Canis lupus CTSC Dipeptidyl peptidase 1

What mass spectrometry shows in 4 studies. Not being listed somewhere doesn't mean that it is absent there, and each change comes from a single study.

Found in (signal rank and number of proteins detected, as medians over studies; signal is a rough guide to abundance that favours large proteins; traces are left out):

- mammary tumor [no. 38 of 2000 (1 study)]
- cerebrospinal fluid [no. 120 of 1000 (1 study)]
- endothelial colony-forming cells [no. 380 of 7200 (1 study)]

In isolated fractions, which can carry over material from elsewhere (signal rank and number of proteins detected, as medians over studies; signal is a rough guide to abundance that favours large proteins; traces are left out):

- cerebrospinal fluid, depleted of abundant proteins [no. 130 of 1100 (1 study)]
- cerebrospinal fluid, SEC fraction 5 [no. 150 of 1200 (1 study)]
- cecum, mucus [no. 630 of 2700 (1 study)]
- proximal colon, mucus [no. 880 of 3200 (1 study)]

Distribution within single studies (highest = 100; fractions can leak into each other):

- fractions of cerebrospinal fluid: depleted of abundant proteins 100, whole 85, SEC fraction 5 37, extracellular vesicles 13, down to SEC fraction 4 8

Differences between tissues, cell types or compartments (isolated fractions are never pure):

- SEC fraction 3 (EV-enriched) vs intact CSF [pooled cerebrospinal fluid from dogs]: 7.6-fold lower (n=3)
- SEC fraction 3 vs SEC fraction 5 [pooled cerebrospinal fluid from dogs]: 3.7-fold lower (n=3)